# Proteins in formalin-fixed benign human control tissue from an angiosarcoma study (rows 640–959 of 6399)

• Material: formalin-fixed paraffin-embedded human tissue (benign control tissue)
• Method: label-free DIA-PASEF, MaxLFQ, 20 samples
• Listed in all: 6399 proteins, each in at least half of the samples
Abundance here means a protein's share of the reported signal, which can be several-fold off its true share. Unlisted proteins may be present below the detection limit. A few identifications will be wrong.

COTL1 (Coactosin-like protein): 270 ppm; ATP1A1 (Sodium/potassium-transporting ATPase subunit alpha-1): 270 ppm; LMAN2 (Vesicular integral-membrane protein VIP36): 270 ppm; PDIA4 (Protein disulfide-isomerase A4): 270 ppm; DYNLL1 (Dynein light chain 1, cytoplasmic): 270 ppm; PSMA5 (Proteasome subunit alpha type-5): 270 ppm; MCAM (Cell surface glycoprotein MUC18): 270 ppm; RBMX (RNA-binding motif protein, X chromosome): 270 ppm; CRYAB (Alpha-crystallin B chain): 270 ppm; SH3BGRL3 (SH3 domain-binding glutamic acid-rich-like protein 3): 270 ppm; ILF2 (Interleukin enhancer-binding factor 2): 270 ppm; FKBP3 (Peptidyl-prolyl cis-trans isomerase FKBP3): 270 ppm; HNRNPL (Heterogeneous nuclear ribonucleoprotein L): 270 ppm; C8A (Complement component C8 alpha chain): 270 ppm; HEXB (Beta-hexosaminidase subunit beta): 270 ppm; RPL18 (Large ribosomal subunit protein eL18): 270 ppm; ADD1 (Alpha-adducin): 260 ppm; CLIC4 (Chloride intracellular channel protein 4): 260 ppm; PURA (Transcriptional activator protein Pur-alpha): 260 ppm; ARF5 (ADP-ribosylation factor 5): 260 ppm; AK3 (GTP:AMP phosphotransferase AK3, mitochondrial): 260 ppm; ANP32B (Acidic leucine-rich nuclear phosphoprotein 32 family member B): 260 ppm; KARS1 (Lysine--tRNA ligase): 260 ppm; BCAP31 (B-cell receptor-associated protein 31): 260 ppm; APOD (Apolipoprotein D): 260 ppm; AP2M1 (AP-2 complex subunit mu): 260 ppm; LIMS1 (LIM and senescent cell antigen-like-containing domain protein 1): 260 ppm; ST13 (Hsc70-interacting protein): 260 ppm; HSD17B10 (3-hydroxyacyl-CoA dehydrogenase type-2): 260 ppm; NSF (Vesicle-fusing ATPase): 260 ppm.
NID1 (Nidogen-1): 260 ppm; GSTM3 (Glutathione S-transferase Mu 3): 260 ppm; RPS28 (Small ribosomal subunit protein eS28): 260 ppm, seen in 19 of 20; EMD (Emerin): 260 ppm; PRKAR1A (cAMP-dependent protein kinase type I-alpha regulatory subunit): 260 ppm; FCGRT (IgG receptor FcRn large subunit p51): 260 ppm; VPS26A (Vacuolar protein sorting-associated protein 26A): 260 ppm; OLFML1 (Olfactomedin-like protein 1): 250 ppm; CSTB (Cystatin-B): 250 ppm; EIF3C (Eukaryotic translation initiation factor 3 subunit C): 250 ppm; BANF1 (Barrier-to-autointegration factor): 250 ppm; IGHV3-49 (Immunoglobulin heavy variable 3-49): 250 ppm; RPL5 (Large ribosomal subunit protein uL18): 250 ppm; PSMA3 (Proteasome subunit alpha type-3): 250 ppm; PROCR (Endothelial protein C receptor): 250 ppm; UBE2N (Ubiquitin-conjugating enzyme E2 N): 250 ppm; PSMD5 (26S proteasome non-ATPase regulatory subunit 5): 250 ppm; PDIA6 (Protein disulfide-isomerase A6): 250 ppm; PGM5 (Phosphoglucomutase-like protein 5): 250 ppm; PSMC2 (26S proteasome regulatory subunit 7): 250 ppm; CPVL (Probable serine carboxypeptidase CPVL): 250 ppm, seen in 19 of 20; GET3 (ATPase GET3): 250 ppm; CAST (Calpastatin): 250 ppm; MFAP2 (Microfibrillar-associated protein 2): 250 ppm; RCN1 (Reticulocalbin-1): 250 ppm; BPGM (Bisphosphoglycerate mutase): 250 ppm; U2AF2 (Splicing factor U2AF 65 kDa subunit): 250 ppm; AEBP1 (Adipocyte enhancer-binding protein 1): 250 ppm; IGKV3D-15 (Immunoglobulin kappa variable 3D-15): 250 ppm; NIPSNAP2 (Protein NipSnap homolog 2): 250 ppm.
ILK (Scaffold protein ILK): 250 ppm; CD9 (CD9 antigen): 250 ppm, seen in 19 of 20; IGKV3D-20 (Immunoglobulin kappa variable 3D-20): 250 ppm, seen in 19 of 20; TNXB (Tenascin-X): 240 ppm; ACAA2 (3-ketoacyl-CoA thiolase, mitochondrial): 240 ppm; EEF1B2 (Elongation factor 1-beta): 240 ppm; PSMC1 (26S proteasome regulatory subunit 4): 240 ppm; SRI (Sorcin): 240 ppm; SEC23A (Protein transport protein Sec23A): 240 ppm; IGFBP7 (Insulin-like growth factor-binding protein 7): 240 ppm; CRYZ (Quinone oxidoreductase): 240 ppm; HNRNPDL (Heterogeneous nuclear ribonucleoprotein D-like): 240 ppm; PDCD6IP (Programmed cell death 6-interacting protein): 240 ppm; SNX3 (Sorting nexin-3): 240 ppm; AKR1A1 (Aldo-keto reductase family 1 member A1): 240 ppm; GUCY1A1 (Guanylate cyclase soluble subunit alpha-1): 240 ppm; NARS1 (Asparagine--tRNA ligase, cytoplasmic): 240 ppm; SEC31A (Protein transport protein Sec31A): 240 ppm; RALA (Ras-related protein Ral-A): 240 ppm; ALDH1B1 (Aldehyde dehydrogenase X, mitochondrial): 240 ppm; TPD52L2 (Tumor protein D54): 240 ppm; FLNC (Filamin-C): 240 ppm; PGM2 (Phosphopentomutase): 240 ppm; CMPK1 (UMP-CMP kinase): 240 ppm; CD34 (Hematopoietic progenitor cell antigen CD34): 240 ppm; TXN (Thioredoxin): 230 ppm; KPNB1 (Importin subunit beta-1): 230 ppm; NAP1L4 (Nucleosome assembly protein 1-like 4): 230 ppm; SLC25A4 (ADP/ATP translocase 1): 230 ppm; HMGB2 (High mobility group protein B2): 230 ppm.
GLO1 (Lactoylglutathione lyase): 230 ppm; GNAI3 (Guanine nucleotide-binding protein G(i) subunit alpha-3): 230 ppm; LPP (Lipoma-preferred partner): 230 ppm; IMMT (MICOS complex subunit MIC60): 230 ppm; COMP (Cartilage oligomeric matrix protein): 230 ppm; IGLL1 (Immunoglobulin lambda-like polypeptide 1): 230 ppm, seen in 15 of 20; GPX3 (Glutathione peroxidase 3): 230 ppm; ERP44 (Endoplasmic reticulum resident protein 44): 230 ppm; ACOT9 (Acyl-coenzyme A thioesterase 9, mitochondrial): 230 ppm; LYN (Tyrosine-protein kinase Lyn): 230 ppm; LGALS3BP (Galectin-3-binding protein): 230 ppm; EIF4H (Eukaryotic translation initiation factor 4H): 230 ppm; DAD1 (Dolichyl-diphosphooligosaccharide--protein glycosyltransferase subunit DAD1): 230 ppm; HDAC2 (Histone deacetylase 2): 230 ppm; ACP1 (Low molecular weight phosphotyrosine protein phosphatase): 230 ppm; PSMD6 (26S proteasome non-ATPase regulatory subunit 6): 230 ppm; TSN (Translin): 230 ppm; MTCH2 (Mitochondrial carrier homolog 2): 230 ppm; EHD1 (EH domain-containing protein 1): 230 ppm; CYB5R1 (NADH-cytochrome b5 reductase 1): 230 ppm; UBE2V1 (Ubiquitin-conjugating enzyme E2 variant 1): 230 ppm; DDB1 (DNA damage-binding protein 1): 230 ppm; KHDRBS1 (KH domain-containing, RNA-binding, signal transduction-associated protein 1): 230 ppm; COX6C (Cytochrome c oxidase subunit 6C): 230 ppm, seen in 19 of 20; RPL13A (Large ribosomal subunit protein uL13): 230 ppm, seen in 19 of 20; COL15A1 (Collagen alpha-1(XV) chain): 220 ppm; NAMPT (Nicotinamide phosphoribosyltransferase): 220 ppm; UGDH (UDP-glucose 6-dehydrogenase): 220 ppm; RPL17 (Large ribosomal subunit protein uL22): 220 ppm; USP5 (Ubiquitin carboxyl-terminal hydrolase 5): 220 ppm.
PNP (Purine nucleoside phosphorylase): 220 ppm; APOC1 (Apolipoprotein C-I): 220 ppm; LMAN1 (Protein ERGIC-53): 220 ppm; GEMIN4 (Gem-associated protein 4): 220 ppm, seen in 18 of 20; C1S (Complement C1s subcomponent): 220 ppm; RPS12 (Small ribosomal subunit protein eS12): 220 ppm; SARNP (SAP domain-containing ribonucleoprotein): 220 ppm, seen in 19 of 20; SYPL1 (Synaptophysin-like protein 1): 220 ppm, seen in 19 of 20; CRIP2 (Cysteine-rich protein 2): 220 ppm; APRT (Adenine phosphoribosyltransferase): 220 ppm; BASP1 (Brain acid soluble protein 1): 220 ppm; PGM1 (Phosphoglucomutase-1): 220 ppm; RTCB (RNA-splicing ligase RtcB homolog): 220 ppm; C5 (Complement C5): 220 ppm; LMOD1 (Leiomodin-1): 220 ppm; KRT6A (Keratin, type II cytoskeletal 6A): 220 ppm, seen in 19 of 20; YBX1 (Y-box-binding protein 1): 220 ppm; HSD17B4 (Peroxisomal multifunctional enzyme type 2): 220 ppm; NDUFS1 (NADH-ubiquinone oxidoreductase 75 kDa subunit, mitochondrial): 220 ppm; VASP (Vasodilator-stimulated phosphoprotein): 220 ppm; YKT6 (Synaptobrevin homolog YKT6): 220 ppm; UGP2 (UTP--glucose-1-phosphate uridylyltransferase): 220 ppm; ALDH7A1 (Alpha-aminoadipic semialdehyde dehydrogenase): 220 ppm; UQCRC2 (Cytochrome b-c1 complex subunit 2, mitochondrial): 220 ppm; C1QBP (Complement component 1 Q subcomponent-binding protein, mitochondrial): 220 ppm; PDAP1 (28 kDa heat- and acid-stable phosphoprotein): 220 ppm, seen in 19 of 20; SLC25A24 (Mitochondrial adenyl nucleotide antiporter SLC25A24): 220 ppm; XPO1 (Exportin-1): 220 ppm; FERMT2 (Fermitin family homolog 2): 220 ppm; REEP5 (Receptor expression-enhancing protein 5): 220 ppm.
ABI3BP (Target of Nesh-SH3): 220 ppm; CYBRD1 (Plasma membrane ascorbate-dependent reductase CYBRD1): 220 ppm, seen in 19 of 20; ALOX5AP (Arachidonate 5-lipoxygenase-activating protein): 220 ppm, seen in 19 of 20; EHD4 (EH domain-containing protein 4): 220 ppm; ARCN1 (Coatomer subunit delta): 210 ppm; ANK1 (Ankyrin-1): 210 ppm; IGLV1-47 (Immunoglobulin lambda variable 1-47): 210 ppm; VAMP3 (Vesicle-associated membrane protein 3): 210 ppm; DLD (Dihydrolipoyl dehydrogenase, mitochondrial): 210 ppm; ATP5PD (ATP synthase peripheral stalk subunit d, mitochondrial): 210 ppm; PPP1CB (Serine/threonine-protein phosphatase PP1-beta catalytic subunit): 210 ppm, seen in 19 of 20; TRIM28 (Transcription intermediary factor 1-beta): 210 ppm; SRM (Spermidine synthase): 210 ppm; DECR1 (2,4-dienoyl-CoA reductase [(3E)-enoyl-CoA-producing], mitochondrial): 210 ppm; AP3M1 (AP-3 complex subunit mu-1): 210 ppm; DHRS7 (Dehydrogenase/reductase SDR family member 7): 210 ppm; LAMA5 (Laminin subunit alpha-5): 210 ppm; ENTPD1 (Ectonucleoside triphosphate diphosphohydrolase 1): 210 ppm, seen in 19 of 20; IGKV1-5 (Immunoglobulin kappa variable 1-5): 210 ppm, seen in 19 of 20; TWF1 (Twinfilin-1): 210 ppm; DDX5 (Probable ATP-dependent RNA helicase DDX5): 210 ppm; VAPA (Vesicle-associated membrane protein-associated protein A): 210 ppm; PTBP2 (Polypyrimidine tract-binding protein 2): 210 ppm, seen in 19 of 20; VPS4B (Vacuolar protein sorting-associated protein 4B): 210 ppm; PODN (Podocan): 210 ppm; RPL18A (Large ribosomal subunit protein eL20): 210 ppm; SNX2 (Sorting nexin-2): 210 ppm; EIF2S1 (Eukaryotic translation initiation factor 2 subunit 1): 210 ppm; ASS1 (Argininosuccinate synthase): 210 ppm; PTBP1 (Polypyrimidine tract-binding protein 1): 210 ppm.
USP14 (Ubiquitin carboxyl-terminal hydrolase 14): 210 ppm; SNRPB (Small nuclear ribonucleoprotein-associated proteins B and B'): 210 ppm; BSG (Basigin): 210 ppm, seen in 19 of 20; MARCKS (Myristoylated alanine-rich C-kinase substrate): 210 ppm; TPP1 (Tripeptidyl-peptidase 1): 210 ppm; FERMT3 (Fermitin family homolog 3): 200 ppm; ATP6V1A (V-type proton ATPase catalytic subunit A): 200 ppm; TYMP (Thymidine phosphorylase): 200 ppm; CPNE1 (Copine-1): 200 ppm; EIF4A3 (Eukaryotic initiation factor 4A-III): 200 ppm; FH (Fumarate hydratase, mitochondrial): 200 ppm; TMX1 (Thioredoxin-related transmembrane protein 1): 200 ppm; ALAD (Delta-aminolevulinic acid dehydratase): 200 ppm; GBE1 (1,4-alpha-glucan-branching enzyme): 200 ppm; PECAM1 (Platelet endothelial cell adhesion molecule): 200 ppm; ACAT1 (Acetyl-CoA acetyltransferase, mitochondrial): 200 ppm; ATL3 (Atlastin-3): 200 ppm; OLA1 (Obg-like ATPase 1): 200 ppm; ACLY (ATP-citrate synthase): 200 ppm; LMCD1 (LIM and cysteine-rich domains protein 1): 200 ppm; PSME2 (Proteasome activator complex subunit 2): 200 ppm; DLAT (Dihydrolipoyllysine-residue acetyltransferase component of pyruvate dehydrogenase complex, mitochondrial): 200 ppm; UQCRFS1 (Cytochrome b-c1 complex subunit Rieske, mitochondrial): 200 ppm; COLGALT1 (Procollagen galactosyltransferase 1): 200 ppm; U2AF1 (Splicing factor U2AF 35 kDa subunit): 200 ppm, seen in 19 of 20; GNA13 (Guanine nucleotide-binding protein subunit alpha-13): 200 ppm; RPL30 (Large ribosomal subunit protein eL30): 200 ppm; ETFB (Electron transfer flavoprotein subunit beta): 200 ppm; MTMR6 (Phosphatidylinositol-3,5-bisphosphate 3-phosphatase MTMR6): 200 ppm, seen in 19 of 20; NACA (Nascent polypeptide-associated complex subunit alpha, muscle-specific form): 200 ppm.
PRKAR2A (cAMP-dependent protein kinase type II-alpha regulatory subunit): 200 ppm; ETF1 (Eukaryotic peptide chain release factor subunit 1): 200 ppm; ATP6V1B2 (V-type proton ATPase subunit B, brain isoform): 200 ppm; TMPO (Lamina-associated polypeptide 2, isoforms beta/gamma): 200 ppm; CAVIN2 (Caveolae-associated protein 2): 200 ppm; PML (Protein PML): 200 ppm; DDX3X (ATP-dependent RNA helicase DDX3X): 200 ppm; RUVBL2 (RuvB-like 2): 200 ppm; SEC22B (Vesicle-trafficking protein SEC22b): 200 ppm; GNAS (Guanine nucleotide-binding protein G(s) subunit alpha isoforms XLas): 200 ppm; PROS1 (Vitamin K-dependent protein S): 200 ppm; STING1 (Stimulator of interferon genes protein): 200 ppm; G3BP1 (Ras GTPase-activating protein-binding protein 1): 200 ppm, seen in 19 of 20; C1R (Complement C1r subcomponent): 200 ppm; AP2A1 (AP-2 complex subunit alpha-1): 200 ppm; PAFAH1B1 (Platelet-activating factor acetylhydrolase IB subunit beta): 190 ppm; SPARC (SPARC): 190 ppm; SPCS2 (Signal peptidase complex subunit 2): 190 ppm; SERPINF2 (Alpha-2-antiplasmin): 190 ppm; AZU1 (Azurocidin): 190 ppm; PPA1 (Inorganic pyrophosphatase): 190 ppm; PDLIM5 (PDZ and LIM domain protein 5): 190 ppm; PLA2G2A (Phospholipase A2, membrane associated): 190 ppm, seen in 17 of 20; SNRNP70 (U1 small nuclear ribonucleoprotein 70 kDa): 190 ppm; SARS1 (Serine--tRNA ligase, cytoplasmic): 190 ppm; PLD3 (5'-3' exonuclease PLD3): 190 ppm; SNX6 (Sorting nexin-6): 190 ppm; HLA-DRA (HLA class II histocompatibility antigen, DR alpha chain): 190 ppm; ATIC (Bifunctional purine biosynthesis protein ATIC): 190 ppm; SLC25A11 (Mitochondrial 2-oxoglutarate/malate carrier protein): 190 ppm.
MGST3 (Glutathione S-transferase 3, mitochondrial): 190 ppm; EPRS1 (Bifunctional glutamate/proline--tRNA ligase): 190 ppm; DDX1 (ATP-dependent RNA helicase DDX1): 190 ppm; ME2 (NAD-dependent malic enzyme, mitochondrial): 190 ppm; PSMD8 (26S proteasome non-ATPase regulatory subunit 8): 190 ppm; SNTB2 (Beta-2-syntrophin): 190 ppm; DNM2 (Dynamin-2): 190 ppm; HDLBP (Vigilin): 190 ppm; RPLP2 (Large ribosomal subunit protein P2): 190 ppm, seen in 19 of 20; GNG12 (Guanine nucleotide-binding protein G(I)/G(S)/G(O) subunit gamma-12): 190 ppm; CD63 (CD63 antigen): 190 ppm, seen in 19 of 20; ALYREF (THO complex subunit 4): 190 ppm; IGHA2 (Immunoglobulin heavy constant alpha 2): 190 ppm; CYCS (Cytochrome c): 190 ppm; TIMP3 (Metalloproteinase inhibitor 3): 190 ppm; ASPH (Aspartyl/asparaginyl beta-hydroxylase): 190 ppm; NUMA1 (Nuclear mitotic apparatus protein 1): 190 ppm; ARF6 (ADP-ribosylation factor 6): 190 ppm; MAP1B (Microtubule-associated protein 1B): 190 ppm; LGALS7 (Galectin-7): 190 ppm, seen in 17 of 20; MIF (Macrophage migration inhibitory factor): 190 ppm; ADK (Adenosine kinase): 190 ppm; SHMT2 (Serine hydroxymethyltransferase, mitochondrial): 180 ppm; PSMB2 (Proteasome subunit beta type-2): 180 ppm; F12 (Coagulation factor XII): 180 ppm; IARS1 (Isoleucine--tRNA ligase, cytoplasmic): 180 ppm; HNRNPAB (Heterogeneous nuclear ribonucleoprotein A/B): 180 ppm; TFG (Protein TFG): 180 ppm, seen in 19 of 20; SBDS (Ribosome maturation protein SBDS): 180 ppm; MATR3 (Matrin-3): 180 ppm.
ATP5MG (ATP synthase F(0) complex subunit g, mitochondrial): 180 ppm; COPG1 (Coatomer subunit gamma-1): 180 ppm; TMA7B (Translation machinery-associated protein 7B): 180 ppm, seen in 18 of 20; COMT (Catechol O-methyltransferase): 180 ppm; ESYT1 (Extended synaptotagmin-1): 180 ppm; ACADM (Medium-chain specific acyl-CoA dehydrogenase, mitochondrial): 180 ppm; SDHB (Succinate dehydrogenase [ubiquinone] iron-sulfur subunit, mitochondrial): 180 ppm; OXSR1 (Serine/threonine-protein kinase OSR1): 180 ppm; ERGIC1 (Endoplasmic reticulum-Golgi intermediate compartment protein 1): 180 ppm; GMFB (Glia maturation factor beta): 180 ppm; PPP3CA (Protein phosphatase 3 catalytic subunit alpha): 180 ppm, seen in 19 of 20; APOC3 (Apolipoprotein C-III): 180 ppm; PCMT1 (Protein-L-isoaspartate(D-aspartate) O-methyltransferase): 180 ppm; AKR1C2 (Aldo-keto reductase family 1 member C2): 180 ppm; DDX6 (Probable ATP-dependent RNA helicase DDX6): 180 ppm; PPP1R12A (Protein phosphatase 1 regulatory subunit 12A): 180 ppm; EPB42 (Protein 4.2): 180 ppm; GPD1 (Glycerol-3-phosphate dehydrogenase [NAD(+)], cytoplasmic): 180 ppm, seen in 18 of 20; CNN2 (Calponin-2): 180 ppm; SQOR (Sulfide:quinone oxidoreductase, mitochondrial): 180 ppm; CRTAP (Cartilage-associated protein): 180 ppm, seen in 19 of 20; NFIB (Nuclear factor 1 B-type): 180 ppm; PPP1R7 (Protein phosphatase 1 regulatory subunit 7): 180 ppm; GDI1 (Rab GDP dissociation inhibitor alpha): 180 ppm; PRPF19 (Pre-mRNA-processing factor 19): 180 ppm; CD99 (CD99 antigen): 180 ppm, seen in 19 of 20; PRMT1 (Protein arginine N-methyltransferase 1): 180 ppm; PRPS1 (Ribose-phosphate pyrophosphokinase 1): 180 ppm; CD36 (Platelet glycoprotein 4): 180 ppm; STX7 (Syntaxin-7): 180 ppm.
GOT1 (Aspartate aminotransferase, cytoplasmic): 180 ppm; TWF2 (Twinfilin-2): 180 ppm; TMT1A (Thiol S-methyltransferase TMT1A): 180 ppm; ECH1 (Delta(3,5)-Delta(2,4)-dienoyl-CoA isomerase, mitochondrial): 180 ppm; AZGP1 (Zinc-alpha-2-glycoprotein): 180 ppm; PDXK (Pyridoxal kinase): 170 ppm; KHSRP (Far upstream element-binding protein 2): 170 ppm; THRAP3 (Thyroid hormone receptor-associated protein 3): 170 ppm; TXNRD1 (Thioredoxin reductase 1, cytoplasmic): 170 ppm; RBP4 (Retinol-binding protein 4): 170 ppm; EIF3B (Eukaryotic translation initiation factor 3 subunit B): 170 ppm; BST1 (ADP-ribosyl cyclase/cyclic ADP-ribose hydrolase 2): 170 ppm, seen in 19 of 20; DPP4 (Dipeptidyl peptidase 4): 170 ppm; EIF6 (Eukaryotic translation initiation factor 6): 170 ppm; CD5L (CD5 antigen-like): 170 ppm; DMD (Dystrophin): 170 ppm, seen in 18 of 20; CD163 (Scavenger receptor cysteine-rich type 1 protein M130): 170 ppm; CAPZA1 (F-actin-capping protein subunit alpha-1): 170 ppm; NPEPPS (Puromycin-sensitive aminopeptidase): 170 ppm; FKBP2 (Peptidyl-prolyl cis-trans isomerase FKBP2): 170 ppm.